Title: Serum amino acids in human sepsis-induced indirect ARDS versus healthy controls

Serum from adults with ARDS caused by sepsis from a source outside the lung was compared with serum from healthy health-screening adults of similar age and sex. Patient samples were drawn within 48 hours of intensive care admission. Amino acids and related metabolites were measured by targeted LC-MS/MS. ADMA and SDMA are methylated arginines. ADMA inhibits nitric oxide synthase, while SDMA does not and is cleared mainly by the kidney.

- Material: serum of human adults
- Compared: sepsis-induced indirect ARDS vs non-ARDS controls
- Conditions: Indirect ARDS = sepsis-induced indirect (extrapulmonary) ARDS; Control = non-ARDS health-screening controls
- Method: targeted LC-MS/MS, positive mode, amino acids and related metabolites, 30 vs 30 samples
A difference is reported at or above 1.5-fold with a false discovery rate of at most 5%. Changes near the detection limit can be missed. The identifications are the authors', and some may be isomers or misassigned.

Of 29 compounds tested, 6 were higher and 3 lower in “Indirect ARDS” than in “Control”.

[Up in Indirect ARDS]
compound	fold	consistent replicates	q
Kynurenine	3.6-fold	29/30	7e-09
ADMA	2.3-fold	26/30	9e-05
Methionine sulfoxide	2.1-fold	24/30	0.0002
SDMA	2-fold	24/30	0.002
Phenylalanine	1.8-fold	25/30	0.0004
trans-4-Hydroxyproline	1.6-fold	22/30	0.04

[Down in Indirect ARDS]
metabolite	fold	consistent replicates	q
Serotonin	5.2-fold	18/21	0.0002
Tryptophan	2.6-fold	28/30	2e-07
Taurine	2.1-fold	23/30	0.0002

The rise in kynurenine with the fall in tryptophan points to inflammation-driven activation of the kynurenine pathway. Raised ADMA and SDMA fit endothelial dysfunction and reduced kidney clearance. Because the controls are healthy rather than septic, these changes reflect sepsis and critical illness broadly, and the serotonin drop may partly track platelet loss.